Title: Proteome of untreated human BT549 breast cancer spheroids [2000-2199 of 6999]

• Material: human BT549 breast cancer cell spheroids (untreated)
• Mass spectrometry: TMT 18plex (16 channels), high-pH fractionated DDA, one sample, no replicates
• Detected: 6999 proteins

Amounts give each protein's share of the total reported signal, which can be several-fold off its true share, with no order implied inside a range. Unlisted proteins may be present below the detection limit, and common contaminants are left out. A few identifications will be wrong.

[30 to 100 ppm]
Gene	Protein
AAAS	Aladin
ABHD10	Palmitoyl-protein thioesterase ABHD10, mitochondrial
ACAP2	Arf-GAP with coiled-coil, ANK repeat and PH domain-containing protein 2
ACSF3	Malonate--CoA ligase ACSF3, mitochondrial
ANO10	Anoctamin-10
AP3M1	AP-3 complex subunit mu-1
ARF4	ADP-ribosylation factor 4
ARF6	ADP-ribosylation factor 6
ARMCX3	Armadillo repeat-containing X-linked protein 3
ARMH3	Armadillo-like helical domain-containing protein 3
ARPC5L	Actin-related protein 2/3 complex subunit 5-like protein
ATAD3B	ATPase family AAA domain-containing protein 3B
ATP2C1	Calcium-transporting ATPase type 2C member 1
ATP6AP2	Renin receptor
ATP6V0D1	V-type proton ATPase subunit d 1
ATP6V1G1	V-type proton ATPase subunit G 1
ATP6V1H	V-type proton ATPase subunit H
BNIP3	BCL2/adenovirus E1B 19 kDa protein-interacting protein 3
BROX	BRO1 domain-containing protein BROX
BTF3	Transcription factor BTF3
C1QBP	Complement component 1 Q subcomponent-binding protein, mitochondrial
CALCOCO2	Calcium-binding and coiled-coil domain-containing protein 2
CAP2	Adenylyl cyclase-associated protein 2
CAPN7	Calpain-7
CASP3	Caspase-3
CD151	CD151 antigen
CD276	CD276 antigen
CDC23	Cell division cycle protein 23 homolog
CDKN2C	Cyclin-dependent kinase 4 inhibitor C
CEP55	Centrosomal protein of 55 kDa
CHERP	Calcium homeostasis endoplasmic reticulum protein
CHMP4A	Charged multivesicular body protein 4a
CIAPIN1	Anamorsin
CIRBP	Cold-inducible RNA-binding protein
CMBL	Carboxymethylenebutenolidase homolog
CRABP1	Cellular retinoic acid-binding protein 1
CRYBG1	Beta/gamma crystallin domain-containing protein 1
CSRP1	Cysteine and glycine-rich protein 1
CSTF2T	Cleavage stimulation factor subunit 2 tau variant
CTPS2	CTP synthase 2
CUX1	Protein CASP
DAP3	Small ribosomal subunit protein mS29
DCK	Deoxycytidine kinase
DCXR	L-xylulose reductase
DDT	D-dopachrome decarboxylase
DHRS4	Dehydrogenase/reductase SDR family member 4
DHX29	ATP-dependent RNA helicase DHX29
DHX36	ATP-dependent DNA/RNA helicase DHX36
DLGAP5	Disks large-associated protein 5
DNAJC10	DnaJ homolog subfamily C member 10
DNAJC5	DnaJ homolog subfamily C member 5
DRG1	Developmentally-regulated GTP-binding protein 1
DVL2	Segment polarity protein dishevelled homolog DVL-2
DYNLL2	Dynein light chain 2, cytoplasmic
EARS2	Nondiscriminating glutamyl-tRNA synthetase EARS2, mitochondrial
ELP3	Elongator complex protein 3
EMC2	ER membrane protein complex subunit 2
ERMP1	Endoplasmic reticulum metallopeptidase 1
EVPL	Envoplakin
EWSR1	RNA-binding protein EWS
EXOC2	Exocyst complex component 2
EXOC5	Exocyst complex component 5
FRYL	Protein furry homolog-like
FUCA2	Plasma alpha-L-fucosidase
GAA	Lysosomal alpha-glucosidase
GET4	Golgi to ER traffic protein 4 homolog
GGA2	ADP-ribosylation factor-binding protein GGA2
GLS	Glutaminase kidney isoform, mitochondrial
GMPPB	Mannose-1-phosphate guanylyltransferase catalytic subunit beta
GNG12	Guanine nucleotide-binding protein G(I)/G(S)/G(O) subunit gamma-12
GPNMB	Transmembrane glycoprotein NMB
HIP1	Huntingtin-interacting protein 1
HMGCS1	Hydroxymethylglutaryl-CoA synthase, cytoplasmic
HMGN1	Non-histone chromosomal protein HMG-14
IFNGR1	Interferon gamma receptor 1
INA	Alpha-internexin
IRF2BPL	Probable E3 ubiquitin-protein ligase IRF2BPL
ITGA6	Integrin alpha-6
ITPA	Inosine triphosphate pyrophosphatase
KIAA1217	Sickle tail protein homolog
KIF1B	Kinesin-like protein KIF1B
KIF3B	Kinesin-like protein KIF3B
KPNA3	Importin subunit alpha-4
KPNA4	Importin subunit alpha-3
L2HGDH	L-2-hydroxyglutarate dehydrogenase, mitochondrial
LAMTOR3	Ragulator complex protein LAMTOR3
LIG1	DNA ligase 1
LSM2	U6 snRNA-associated Sm-like protein LSm2
LSM4	U6 snRNA-associated Sm-like protein LSm4
LYPLA1	Acyl-protein thioesterase 1
MALT1	Mucosa-associated lymphoid tissue lymphoma translocation protein 1
MAP1LC3A	Microtubule-associated protein 1 light chain 3 alpha
MAPK7	Mitogen-activated protein kinase 7
MBD3	Methyl-CpG-binding domain protein 3
MDC1	Mediator of DNA damage checkpoint protein 1
ME1	NADP-dependent malic enzyme
MFAP1	Microfibrillar-associated protein 1
MGAT1	Alpha-1,3-mannosyl-glycoprotein 2-beta-N-acetylglucosaminyltransferase
MIA2	Melanoma inhibitory activity protein 2
MOB3B	MOB kinase activator 3B
MRPL45	Large ribosomal subunit protein mL45
MRPS9	Small ribosomal subunit protein uS9m
MTCH2	Mitochondrial carrier homolog 2
MYCBP	c-Myc-binding protein
MYG1	MYG1 exonuclease
NAV1	Neuron navigator 1
NBAS	NBAS subunit of NRZ tethering complex
NCAPH	Condensin complex subunit 2
NDUFA12	NADH dehydrogenase [ubiquinone] 1 alpha subcomplex subunit 12
NDUFAF4	NADH dehydrogenase [ubiquinone] 1 alpha subcomplex assembly factor 4
NDUFB3	NADH dehydrogenase [ubiquinone] 1 beta subcomplex subunit 3
NDUFS8	NADH dehydrogenase [ubiquinone] iron-sulfur protein 8, mitochondrial
NHLRC2	NHL repeat-containing protein 2
NOC3L	Nucleolar complex protein 3 homolog
NRAS	GTPase NRas
NRP1	Neuropilin-1
NT5DC1	5'-nucleotidase domain-containing protein 1
NUF2	Kinetochore protein Nuf2
NUFIP2	FMR1-interacting protein NUFIP2
NUTF2	Nuclear transport factor 2
OCRL	Inositol polyphosphate 5-phosphatase OCRL
OXA1L	Mitochondrial inner membrane protein OXA1L
PAFAH1B2	Platelet-activating factor acetylhydrolase IB subunit alpha2
PBRM1	Protein polybromo-1
PCK2	Phosphoenolpyruvate carboxykinase [GTP], mitochondrial
PCNT	Pericentrin
PDK3	[Pyruvate dehydrogenase (acetyl-transferring)] kinase isozyme 3, mitochondrial
PELO	Protein pelota homolog
PEX14	Peroxisomal membrane protein PEX14
PGAM5	Serine/threonine-protein phosphatase PGAM5, mitochondrial
PHAX	Phosphorylated adapter RNA export protein
PHF5A	PHD finger-like domain-containing protein 5A
PHIP	PH-interacting protein
PIK3R4	Phosphoinositide 3-kinase regulatory subunit 4
PLPBP	Pyridoxal phosphate homeostasis protein
PNO1	RNA-binding protein PNO1
POLD1	DNA polymerase delta catalytic subunit
POP1	Ribonucleases P/MRP protein subunit POP1
PPFIA1	Liprin-alpha-1
PPIC	Peptidyl-prolyl cis-trans isomerase C
PPIP5K2	Inositol hexakisphosphate and diphosphoinositol-pentakisphosphate kinase 2
PRKAG1	5'-AMP-activated protein kinase subunit gamma-1
PRPF4	U4/U6 small nuclear ribonucleoprotein Prp4
PSAP	Prosaposin
PSMB3	Proteasome subunit beta type-3
PSMD4	26S proteasome non-ATPase regulatory subunit 4
PSME3IP1	PSME3-interacting protein
PURB	Transcriptional regulator protein Pur-beta
RAB27A	Ras-related protein Rab-27A
RAD23A	UV excision repair protein RAD23 homolog A
RAP1GDS1	Rap1 GTPase-GDP dissociation stimulator 1
RAVER1	Ribonucleoprotein PTB-binding 1
RBBP4	Histone-binding protein RBBP4
RBBP5	Retinoblastoma-binding protein 5
RBM15	RNA-binding protein 15
RBM17	Splicing factor 45
RBM26	RNA-binding protein 26
RCN2	Reticulocalbin-2
RETSAT	All-trans-retinol 13,14-reductase
RNF40	E3 ubiquitin-protein ligase BRE1B
RPS23	Small ribosomal subunit protein uS12
RPS26	Small ribosomal subunit protein eS26
RSU1	Ras suppressor protein 1
SCRN1	Secernin-1
SEC24D	Protein transport protein Sec24D
SEL1L	Protein sel-1 homolog 1
SLC4A7	Sodium bicarbonate cotransporter 3
SLIRP	SRA stem-loop-interacting RNA-binding protein, mitochondrial
SNRPB	Small nuclear ribonucleoprotein-associated proteins B and B'
SPARC	SPARC
SSR4	Translocon-associated protein subunit delta
STRN	Striatin
STXBP1	Syntaxin-binding protein 1
STXBP2	Syntaxin-binding protein 2
TASOR	Protein TASOR
TBCE	Tubulin-specific chaperone E
TBK1	Serine/threonine-protein kinase TBK1
TCIRG1	V-type proton ATPase 116 kDa subunit a 3
TFIP11	Tuftelin-interacting protein 11
TMED1	Transmembrane emp24 domain-containing protein 1
TMEM214	Transmembrane protein 214
TMEM9	Proton-transporting V-type ATPase complex assembly regulator TMEM9
TRIOBP	TRIO and F-actin-binding protein
TRIP10	Cdc42-interacting protein 4
TRMT6	tRNA (adenine(58)-N(1))-methyltransferase non-catalytic subunit TRM6
TSPAN3	Tetraspanin-3
TUBG1	Tubulin gamma-1 chain
TUSC3	Dolichyl-diphosphooligosaccharide--protein glycosyltransferase subunit TUSC3
TXNDC17	Thioredoxin domain-containing protein 17
TXNDC9	Thioredoxin domain-containing protein 9
UBE2Q1	Ubiquitin-conjugating enzyme E2 Q1
UBE3A	Ubiquitin-protein ligase E3A
UHRF1	E3 ubiquitin-protein ligase UHRF1
VAC14	Protein VAC14 homolog
VASP	Vasodilator-stimulated phosphoprotein
VPS26B	Vacuolar protein sorting-associated protein 26B
VPS50	Syndetin
VRK1	Serine/threonine-protein kinase VRK1
WASHC2A	WASH complex subunit 2A
WDR18	WD repeat-containing protein 18